== Murinoglobulin-2 (Mug2), Mus musculus [P28666] ==

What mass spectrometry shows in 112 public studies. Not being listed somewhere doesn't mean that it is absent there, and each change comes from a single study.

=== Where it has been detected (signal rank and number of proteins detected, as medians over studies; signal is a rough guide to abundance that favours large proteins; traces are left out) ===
- bronchoalveolar lavage fluid | no. 230 of 1300 (2 studies, 72 to 390)
- tendon | no. 370 of 2300 (1 study)
- blood plasma | no. 240 of 760 (11 studies, middle half 190 to 320)
- blood serum | no. 270 of 680 (4 studies, 150 to 370)
- ascites | no. 500 of 1500 (2 studies, 200 to 800)
- liver | no. 1500 of 5100 (70 studies, middle half 1100 to 1900)
- synovial fluid | no. 960 of 2000 (1 study)
- hepatocytes | no. 1800 of 5300 (4 studies, 1700 to 2200)
- cerebrospinal fluid | no. 1600 of 2800 (1 study)
- paw skin | no. 2900 of 6900 (2 studies, 2700 to 3100)
- primary hepatocytes | no. 2700 of 4900 (2 studies, 2300 to 3100)
- colon | no. 2300 of 3400 (3 studies, 2200 to 3000)
- colon (Mus musculus with Citrobacter rodentium) | no. 3000 of 4700 (1 study)
- IMG microglial cells | no. 4200 of 7300 (1 study)
- testis | no. 4300 of 7200 (3 studies, 520 to 6200)
- pancreatic cancer cells | no. 4400 of 7100 (1 study)
- pancreas | no. 4900 of 7900 (1 study)
- mammary xenograft tumor (Homo sapiens with Mus musculus) | no. 5000 of 8100 (1 study)
- spleen | no. 5300 of 8800 (2 studies, 4300 to 6200)
- kidney | no. 6200 of 11000 (1 study)
- brain | no. 6600 of 11000 (1 study)

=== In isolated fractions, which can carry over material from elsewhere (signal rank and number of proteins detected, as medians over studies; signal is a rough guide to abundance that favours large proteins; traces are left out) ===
- blood serum, glycoprotein enrichment | no. 47 of 600 (1 study)
- primary hepatocytes, insoluble fraction | no. 130 of 2200 (1 study)
- blood serum, chylomicrons | no. 80 of 320 (1 study)
- liver, cytoplasm | no. 530 of 6600 (1 study)

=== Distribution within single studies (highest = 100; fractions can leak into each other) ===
- liver 100, brain 7, kidney 6
- liver 100, kidney 19, brain 17
- paw skin 100, dorsal root ganglion 32, dorsal spinal cord 13

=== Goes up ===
- bispecific anti-sclerostin/DKK1 antibody vs vehicle, in control-diet mice — tibial cortical bone of adult male C57BL/6JCrl mice with bone marrow removed — 2.8-fold (n=5)
- unilateral ureteral obstruction vs sham operation — kidney of adult mice — quantified only in UUO (n=5)
- CDAHFD vs regular chow — liver of mice — 1.7-fold (n=6)
- 4 weeks vs 1 week of age — liver of C57BL/6J mice — quantified only in 4 weeks (n=10)
- hepatocyte Tsc1 knockout with RagA GTP vs wild type — livers of adult female mice after 24 h fasting — 1.5-fold (n=4)
- cerulein-induced acute pancreatitis vs sham — pancreas of mice — 2.5-fold (n=6)
- 24 h 2D culture of primary hepatocytes vs whole liver — primary hepatocytes isolated from liver of adult male C57BL/6NTac mice and 2D-cultured vs liver of adult male C57BL/6NTac mice — 1.7-fold (n=8)

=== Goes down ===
- IMT vs vehicle, both on a chow diet — ultrapure mitochondria isolated from liver of adult male C57BL/6N mice on a chow diet — 1.6-fold (n=3)
- IMT vs vehicle, both on a high-fat diet — ultrapure mitochondria isolated from liver of adult male C57BL/6N mice on a high-fat diet — 1.5-fold (n=3)
- hepatocyte Tsc1 knockout vs wild type — livers of adult female mice after 24 h fasting — 1.5-fold (n=4)
- liver-specific Lonp1 knockout vs wild type — liver of mice — 26-fold (n=3)
- cold (5 °C) vs thermoneutral (30 °C), 3 weeks — liver of male C57BL/6J mice — 3-fold (n=8)

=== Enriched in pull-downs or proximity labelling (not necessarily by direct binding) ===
- anti-Z-AAT immunoprecipitation in PiZ mice vs in wild-type mice — anti-human alpha-1 antitrypsin immunoprecipitates from livers of male C57BL/6J mice — 490-fold (n=4)

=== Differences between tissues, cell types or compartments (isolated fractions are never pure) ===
- kidney vs liver, ZT4 — Mus musculus nuclear extract — 2.8-fold higher (n=3)
- kidney vs liver, ZT7 — Mus musculus nuclear extract — 3.4-fold higher (n=3)
- lobule layer 8 vs lobule layer 1 — hepatocytes sorted by CD73 and E-cadherin from mouse liver — 2.3-fold higher (n=5)
- liver vs brain — Mus musculus — 14-fold higher (n=2)
- liver vs brain — Mus musculus — 6-fold higher (n=2)
- TIS vs parental cell lysate — Mus musculus T-cell blasts — 31-fold higher (n=3)
- exosomes vs parental cell lysate — Mus musculus T-cell blasts — 13-fold higher (n=3)